ATM, Serine-protein kinase ATM, Sus scrofa

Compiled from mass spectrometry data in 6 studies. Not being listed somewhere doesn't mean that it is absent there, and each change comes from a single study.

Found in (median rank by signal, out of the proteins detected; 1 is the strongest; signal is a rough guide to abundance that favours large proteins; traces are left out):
* left ventricle	#370 of 5000 (1 study)
* left atrium	#400 of 5200 (1 study)
* right atrium	#410 of 5200 (1 study)
* right ventricle	#460 of 5000 (1 study)
* granulosa cells	#1900 of 4300 (1 study)
* endometrium	#2700 of 5100 (1 study)
* pancreas	#4000 of 6500 (2 studies, 3600 to 4300)
* pancreatic ductal organoids	#5200 of 8300 (1 study)